## Slc5a1 (Sodium/glucose cotransporter 1), Rattus norvegicus

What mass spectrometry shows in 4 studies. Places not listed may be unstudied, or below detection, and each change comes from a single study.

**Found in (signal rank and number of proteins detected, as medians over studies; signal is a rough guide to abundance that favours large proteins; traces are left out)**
• urine — rank 460 of 1900 (1 study)
• kidney — rank 2200 of 7300 (3 studies, 2100 to 2800)
• kidney tubules — rank 2000 of 5900 (1 study)
• glomerulus — rank 3100 of 6200 (1 study)

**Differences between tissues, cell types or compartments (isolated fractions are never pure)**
• Rattus norvegicus | lung vs kidney | 6.9× lower (n=4)